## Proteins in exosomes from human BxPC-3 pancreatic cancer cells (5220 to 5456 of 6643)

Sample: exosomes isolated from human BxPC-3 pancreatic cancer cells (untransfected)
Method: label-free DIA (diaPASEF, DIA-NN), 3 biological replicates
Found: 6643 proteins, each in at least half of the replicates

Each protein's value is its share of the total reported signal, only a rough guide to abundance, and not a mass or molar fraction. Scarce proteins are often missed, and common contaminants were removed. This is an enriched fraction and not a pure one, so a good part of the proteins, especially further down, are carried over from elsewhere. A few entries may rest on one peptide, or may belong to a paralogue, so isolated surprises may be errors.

5220. SMNDC1 – Survival of motor neuron-related-splicing factor 30 | 15 ppm
5221. LUZP1 – Leucine zipper protein 1 | 15 ppm
5222. IGSF3 – Immunoglobulin superfamily member 3 | 15 ppm
5223. DERA – Deoxyribose-phosphate aldolase | 15 ppm
5224. SAA1 – Serum amyloid A-1 protein | 15 ppm
5225. TMBIM6 – Bax inhibitor 1 | 15 ppm, seen in 2 of 3
5226. SLC30A5 – Proton-coupled zinc antiporter SLC30A5 | 15 ppm
5227. SPECC1L – Cytospin-A | 15 ppm
5228. UACA – Uveal autoantigen with coiled-coil domains and ankyrin repeats | 15 ppm
5229. ZFAND6 – AN1-type zinc finger protein 6 | 15 ppm
5230. MED27 – Mediator of RNA polymerase II transcription subunit 27 | 15 ppm
5231. HELZ2 – 3'-5' exoribonuclease HELZ2 | 15 ppm
5232. HTRA2 – Serine protease HTRA2, mitochondrial | 15 ppm
5233. ISOC2 – Isochorismatase domain-containing protein 2 | 15 ppm
5234. LSM14B – Protein LSM14 homolog B | 15 ppm
5235. ORC4 – Origin recognition complex subunit 4 | 15 ppm
5236. FSTL1 – Follistatin-related protein 1 | 15 ppm
5237. MMTAG2 – Multiple myeloma tumor-associated protein 2 | 15 ppm
5238. COX7C – Cytochrome c oxidase subunit 7C, mitochondrial | 15 ppm
5239. UBR7 – Putative E3 ubiquitin-protein ligase UBR7 | 15 ppm
5240. COL12A1 – Collagen alpha-1(XII) chain | 15 ppm
5241. RNF13 – E3 ubiquitin-protein ligase RNF13 | 15 ppm
5242. PRSS23 – Serine protease 23 | 15 ppm
5243. SLC39A11 – Zinc transporter ZIP11 | 15 ppm
5244. GTF2H1 – General transcription factor IIH subunit 1 | 15 ppm
5245. ORC3 – Origin recognition complex subunit 3 | 15 ppm
5246. MTIF2 – Translation initiation factor IF-2, mitochondrial | 15 ppm
5247. DENR – Density-regulated protein | 15 ppm
5248. MIEN1 – Migration and invasion enhancer 1 | 15 ppm, seen in 2 of 3
5249. TNIP2 – TNFAIP3-interacting protein 2 | 15 ppm
5250. RBM42 – RNA-binding protein 42 | 15 ppm
5251. RTF2 – Replication termination factor 2 | 15 ppm
5252. MECR – Enoyl-[acyl-carrier-protein] reductase, mitochondrial | 15 ppm
5253. DDX51 – ATP-dependent RNA helicase DDX51 | 15 ppm
5254. SH3BP2 – SH3 domain-binding protein 2 | 15 ppm
5255. HCCS – Holocytochrome c-type synthase | 15 ppm
5256. AP1S3 – AP-1 complex subunit sigma-3 | 15 ppm
5257. ADD3 – Gamma-adducin | 15 ppm, seen in 2 of 3
5258. NFATC1 – Nuclear factor of activated T-cells, cytoplasmic 1 | 15 ppm
5259. PTEN – Phosphatidylinositol 3,4,5-trisphosphate 3-phosphatase and dual-specificity protein phosphatase PTEN | 15 ppm
5260. SH2B2 – SH2B adapter protein 2 | 15 ppm
5261. NTMT1 – N-terminal Xaa-Pro-Lys N-methyltransferase 1 | 15 ppm
5262. TXNDC15 – Thioredoxin domain-containing protein 15 | 15 ppm
5263. RAB2B – Ras-related protein Rab-2B | 15 ppm
5264. LMAN2L – VIP36-like protein | 15 ppm
5265. NUDT16L1 – Tudor-interacting repair regulator protein | 15 ppm
5266. OCLN – Occludin | 15 ppm
5267. AP1G2 – AP-1 complex subunit gamma-like 2 | 15 ppm
5268. ALG11 – GDP-Man:Man(3)GlcNAc(2)-PP-Dol alpha-1,2-mannosyltransferase | 15 ppm
5269. LIN9 – Protein lin-9 homolog | 15 ppm
5270. RMND1 – Required for meiotic nuclear division protein 1 homolog | 15 ppm
5271. GNG12 – Guanine nucleotide-binding protein G(I)/G(S)/G(O) subunit gamma-12 | 15 ppm
5272. LLGL1 – Lethal(2) giant larvae protein homolog 1 | 15 ppm
5273. SRFBP1 – Serum response factor-binding protein 1 | 15 ppm
5274. MRPL22 – Large ribosomal subunit protein uL22m | 15 ppm
5275. SETX – Probable helicase senataxin | 15 ppm
5276. S100A12 – Protein S100-A12 | 15 ppm
5277. NUDT9 – ADP-ribose pyrophosphatase, mitochondrial | 15 ppm
5278. BCAS3 – BCAS3 microtubule associated cell migration factor | 15 ppm
5279. SARS2 – Serine--tRNA ligase, mitochondrial | 15 ppm
5280. UPRT – Uracil phosphoribosyltransferase homolog | 15 ppm
5281. TACC2 – Transforming acidic coiled-coil-containing protein 2 | 15 ppm, seen in 2 of 3
5282. MANEA – Glycoprotein endo-alpha-1,2-mannosidase | 15 ppm
5283. ARMCX3 – Armadillo repeat-containing X-linked protein 3 | 15 ppm
5284. PLXNA2 – Plexin-A2 | 15 ppm
5285. RCSD1 – CapZ-interacting protein | 15 ppm
5286. GALC – Galactocerebrosidase | 15 ppm
5287. ENTR1 – Endosome-associated-trafficking regulator 1 | 15 ppm
5288. SNX11 – Sorting nexin-11 | 15 ppm
5289. ENDOD1 – Endonuclease domain-containing 1 protein | 15 ppm
5290. HPS6 – BLOC-2 complex member HPS6 | 15 ppm
5291. OCIAD2 – OCIA domain-containing protein 2 | 15 ppm
5292. KAT8 – Histone acetyltransferase KAT8 | 15 ppm
5293. MUC13 – Mucin-13 | 15 ppm
5294. USP34 – Ubiquitin carboxyl-terminal hydrolase 34 | 15 ppm
5295. CYP17A1 – Steroid 17-alpha-hydroxylase/17,20 lyase | 15 ppm, seen in 2 of 3
5296. EOGT – EGF domain-specific O-linked N-acetylglucosamine transferase | 15 ppm
5297. RBFOX2 – RNA binding protein fox-1 homolog 2 | 15 ppm, seen in 2 of 3
5298. RBM24 – RNA-binding protein 24 | 15 ppm
5299. UBL7 – Ubiquitin-like protein 7 | 15 ppm
5300. C1GALT1C1 – C1GALT1-specific chaperone 1 | 15 ppm
5301. NOTCH3 – Neurogenic locus notch homolog protein 3 | 15 ppm
5302. ATG4A – Cysteine protease ATG4A | 15 ppm
5303. CTTN – Src substrate cortactin | 15 ppm
5304. NARS2 – Asparaginyl-tRNA synthetase | 15 ppm
5305. BAG4 – BAG family molecular chaperone regulator 4 | 15 ppm
5306. UBR2 – E3 ubiquitin-protein ligase UBR2 | 15 ppm
5307. RSPRY1 – RING finger and SPRY domain-containing protein 1 | 15 ppm
5308. TANC1 – Protein TANC1 | 15 ppm
5309. HMCES – Abasic site processing protein HMCES | 15 ppm
5310. CARD6 – Caspase recruitment domain-containing protein 6 | 15 ppm
5311. ZFAND5 – AN1-type zinc finger protein 5 | 15 ppm
5312. MRPL23 – Large ribosomal subunit protein uL23m | 15 ppm
5313. SAMD4B – Protein Smaug homolog 2 | 15 ppm
5314. KBTBD2 – Kelch repeat and BTB domain-containing protein 2 | 15 ppm
5315. IMPACT – Protein IMPACT | 15 ppm
5316. CASP9 – Caspase-9 | 15 ppm
5317. APOBEC3F – DNA dC->dU-editing enzyme APOBEC-3F | 14 ppm
5318. SUMF1 – Formylglycine-generating enzyme | 14 ppm
5319. TRMT1 – tRNA (guanine(26)-N(2))-dimethyltransferase | 14 ppm
5320. TAF5L – TAF5-like RNA polymerase II p300/CBP-associated factor-associated factor 65 kDa subunit 5L | 14 ppm
5321. ELF1 – ETS-related transcription factor Elf-1 | 14 ppm
5322. SLC2A6 – Solute carrier family 2, facilitated glucose transporter member 6 | 14 ppm
5323. MRPS35 – Small ribosomal subunit protein mS35 | 14 ppm
5324. ZDHHC3 – Palmitoyltransferase ZDHHC3 | 14 ppm
5325. RBP1 – Retinol-binding protein 1 | 14 ppm
5326. EFEMP2 – EGF-containing fibulin-like extracellular matrix protein 2 | 14 ppm
5327. LAMA2 – Laminin subunit alpha-2 | 14 ppm
5328. NAA25 – N-alpha-acetyltransferase 25, NatB auxiliary subunit | 14 ppm
5329. ERCC5 – DNA excision repair protein ERCC-5 | 14 ppm
5330. MAP2K6 – Dual specificity mitogen-activated protein kinase kinase 6 | 14 ppm
5331. RAPGEF6 – Rap guanine nucleotide exchange factor 6 | 14 ppm
5332. KCT2 – Keratinocyte-associated transmembrane protein 2 | 14 ppm
5333. ARFGAP3 – ADP-ribosylation factor GTPase-activating protein 3 | 14 ppm
5334. SPRYD4 – SPRY domain-containing protein 4 | 14 ppm
5335. AKAP1 – A-kinase anchor protein 1, mitochondrial | 14 ppm
5336. VEZF1 – Vascular endothelial zinc finger 1 | 14 ppm
5337. TBC1D23 – TBC1 domain family member 23 | 14 ppm
5338. SNRPC – U1 small nuclear ribonucleoprotein C | 14 ppm
5339. HMG20B – SWI/SNF-related matrix-associated actin-dependent regulator of chromatin subfamily E member 1-related | 14 ppm
5340. PYM1 – Partner of Y14 and mago | 14 ppm
5341. BIRC3 – Baculoviral IAP repeat-containing protein 3 | 14 ppm
5342. FBXL18 – F-box/LRR-repeat protein 18 | 14 ppm
5343. PALD1 – Paladin | 14 ppm
5344. KAT5 – Histone acetyltransferase KAT5 | 14 ppm
5345. AKAP17A – A-kinase anchor protein 17A | 14 ppm
5346. PIGU – GPI-anchor transamidase component PIGU | 14 ppm
5347. HDAC4 – Histone deacetylase 4 | 14 ppm
5348. CTU2 – Cytoplasmic tRNA 2-thiolation protein 2 | 14 ppm
5349. TNFRSF1B – Tumor necrosis factor receptor superfamily member 1B | 14 ppm
5350. HPS5 – BLOC-2 complex member HPS5 | 14 ppm
5351. SLC33A1 – Acetyl-coenzyme A transporter 1 | 14 ppm
5352. DCN – Decorin | 14 ppm
5353. ANKRD52 – Serine/threonine-protein phosphatase 6 regulatory ankyrin repeat subunit C | 14 ppm
5354. FNDC3B – Fibronectin type III domain-containing protein 3B | 14 ppm
5355. MDC1 – Mediator of DNA damage checkpoint protein 1 | 14 ppm
5356. DYSF – Dysferlin | 14 ppm
5357. CUL7 – Cullin-7 | 14 ppm
5358. KIF21B – Kinesin-like protein KIF21B | 14 ppm
5359. SPIN1 – Spindlin-1 | 14 ppm
5360. RELB – Transcription factor RelB | 14 ppm
5361. ERCC8 – DNA excision repair protein ERCC-8 | 14 ppm, seen in 2 of 3
5362. MMS22L – Protein MMS22-like | 14 ppm
5363. GREM1 – Gremlin-1 | 14 ppm, seen in 2 of 3
5364. MYH15 – Myosin-15 | 14 ppm, seen in 2 of 3
5365. PARP10 – Protein mono-ADP-ribosyltransferase PARP10 | 14 ppm
5366. MEAK7 – MTOR-associated protein MEAK7 | 14 ppm
5367. OSBPL3 – Oxysterol-binding protein-related protein 3 | 14 ppm
5368. UBQLN1 – Ubiquilin-1 | 14 ppm
5369. PPP1R12C – Protein phosphatase 1 regulatory subunit 12C | 14 ppm
5370. SEMG1 – Semenogelin-1 | 14 ppm
5371. PHF14 – PHD finger protein 14 | 14 ppm
5372. ING5 – Inhibitor of growth protein 5 | 14 ppm
5373. SVIL – Supervillin | 14 ppm
5374. ATP9B – Probable phospholipid-transporting ATPase IIB | 14 ppm
5375. NSD2 – Histone-lysine N-methyltransferase NSD2 | 14 ppm
5376. ANKZF1 – tRNA endonuclease ANKZF1 | 14 ppm
5377. APOF – Apolipoprotein F | 14 ppm
5378. FNDC3A – Fibronectin type-III domain-containing protein 3A | 14 ppm
5379. SDHC – Succinate dehydrogenase cytochrome b560 subunit, mitochondrial | 14 ppm
5380. NPEPL1 – Probable aminopeptidase NPEPL1 | 14 ppm
5381. DCAF12 – DDB1- and CUL4-associated factor 12 | 14 ppm
5382. NGDN – Neuroguidin | 14 ppm
5383. OARD1 – ADP-ribose glycohydrolase OARD1 | 14 ppm
5384. FYB1 – FYN-binding protein 1 | 14 ppm
5385. NSMCE2 – E3 SUMO-protein ligase NSE2 | 14 ppm
5386. ACBD6 – Acyl-CoA-binding domain-containing protein 6 | 14 ppm
5387. XPNPEP3 – Xaa-Pro aminopeptidase 3 | 14 ppm
5388. CARS2 – Probable cysteine--tRNA ligase, mitochondrial | 14 ppm
5389. HEG1 – Protein HEG homolog 1 | 14 ppm
5390. SPG11 – Spatacsin | 14 ppm
5391. POLR2G – DNA-directed RNA polymerase II subunit RPB7 | 14 ppm
5392. TMED1 – Transmembrane emp24 domain-containing protein 1 | 14 ppm
5393. DOCK9 – Dedicator of cytokinesis protein 9 | 14 ppm
5394. RBM7 – RNA-binding protein 7 | 14 ppm
5395. RNF167 – E3 ubiquitin-protein ligase RNF167 | 14 ppm
5396. HYCC2 – Hyccin 2 | 14 ppm
5397. ARHGAP10 – Rho GTPase-activating protein 10 | 14 ppm
5398. NLRX1 – NLR family member X1 | 14 ppm
5399. PAXBP1 – PAX3- and PAX7-binding protein 1 | 14 ppm
5400. KIF22 – Kinesin-like protein KIF22 | 14 ppm
5401. PARG – Poly(ADP-ribose) glycohydrolase | 14 ppm
5402. NME7 – Nucleoside diphosphate kinase homolog 7 | 14 ppm
5403. ITPK1 – Inositol-tetrakisphosphate 1-kinase | 14 ppm
5404. AMMECR1 – Nuclear protein AMMECR1 | 14 ppm
5405. UQCR11 – Cytochrome b-c1 complex subunit 10 | 14 ppm, seen in 2 of 3
5406. SLC35A1 – CMP-sialic acid transporter | 14 ppm
5407. TSPYL5 – Testis-specific Y-encoded-like protein 5 | 14 ppm, seen in 2 of 3
5408. PANK2 – Pantothenate kinase 2, mitochondrial | 14 ppm
5409. TRIT1 – tRNA dimethylallyltransferase | 14 ppm
5410. SFN – 14-3-3 protein sigma | 14 ppm
5411. TPST2 – Protein-tyrosine sulfotransferase 2 | 14 ppm
5412. ANKMY2 – Ankyrin repeat and MYND domain-containing protein 2 | 14 ppm
5413. DAPK1 – Death-associated protein kinase 1 | 14 ppm
5414. FNBP1L – Formin-binding protein 1-like | 14 ppm
5415. ZC3H13 – Zinc finger CCCH domain-containing protein 13 | 14 ppm
5416. SERPINE1 – Plasminogen activator inhibitor 1 | 14 ppm
5417. OXSM – 3-oxoacyl-[acyl-carrier-protein] synthase, mitochondrial | 14 ppm
5418. PFN2 – Profilin-2 | 14 ppm
5419. MMP19 – Matrix metalloproteinase-19 | 14 ppm
5420. LNPK – Endoplasmic reticulum junction formation protein lunapark | 14 ppm
5421. TMCC3 – Transmembrane and coiled-coil domain protein 3 | 14 ppm, seen in 2 of 3
5422. PROCR – Endothelial protein C receptor | 14 ppm
5423. POGLUT3 – Protein O-glucosyltransferase 3 | 14 ppm
5424. DNAJC10 – DnaJ homolog subfamily C member 10 | 14 ppm
5425. GCAT – 2-amino-3-ketobutyrate coenzyme A ligase, mitochondrial | 14 ppm
5426. ABCG1 – ATP-binding cassette sub-family G member 1 | 14 ppm
5427. PPIL2 – RING-type E3 ubiquitin-protein ligase PPIL2 | 14 ppm
5428. MNAT1 – CDK-activating kinase assembly factor MAT1 | 13 ppm
5429. PPFIBP2 – Liprin-beta-2 | 13 ppm
5430. GAN – Gigaxonin | 13 ppm
5431. SPATS2L – SPATS2-like protein | 13 ppm
5432. HOMER1 – Homer protein homolog 1 | 13 ppm
5433. OXA1L – Mitochondrial inner membrane protein OXA1L | 13 ppm
5434. LGALS4 – Galectin-4 | 13 ppm
5435. MTMR3 – Phosphatidylinositol-3,5-bisphosphate 3-phosphatase MTMR3 | 13 ppm
5436. PHKG2 – Phosphorylase b kinase gamma catalytic chain, liver/testis isoform | 13 ppm
5437. TSPAN31 – Tetraspanin-31 | 13 ppm
5438. HIGD1A – HIG1 domain family member 1A, mitochondrial | 13 ppm
5439. ZYG11B – Protein zyg-11 homolog B | 13 ppm
5440. INTS5 – Integrator complex subunit 5 | 13 ppm
5441. NEMP1 – Nuclear envelope integral membrane protein 1 | 13 ppm
5442. KDM3A – Lysine-specific demethylase 3A | 13 ppm
5443. FAM3A – Protein FAM3A | 13 ppm
5444. SFT2D2 – Vesicle transport protein SFT2B | 13 ppm
5445. DPY19L1 – Dpy-19 like C-mannosyltransferase 1 | 13 ppm
5446. USP25 – Ubiquitin carboxyl-terminal hydrolase 25 | 13 ppm
5447. NUDCD3 – NudC domain-containing protein 3 | 13 ppm
5448. GLCE – D-glucuronyl C5-epimerase | 13 ppm
5449. PARP2 – Poly [ADP-ribose] polymerase 2 | 13 ppm
5450. IGFBP5 – Insulin-like growth factor-binding protein 5 | 13 ppm
5451. TRIM5 – Tripartite motif-containing protein 5 | 13 ppm
5452. BCAR3 – Breast cancer anti-estrogen resistance protein 3 | 13 ppm
5453. TGFB1I1 – Transforming growth factor beta-1-induced transcript 1 protein | 13 ppm
5454. COL2A1 – Collagen alpha-1(II) chain | 13 ppm
5455. GGA2 – ADP-ribosylation factor-binding protein GGA2 | 13 ppm
5456. XYLT1 – Xylosyltransferase 1 | 13 ppm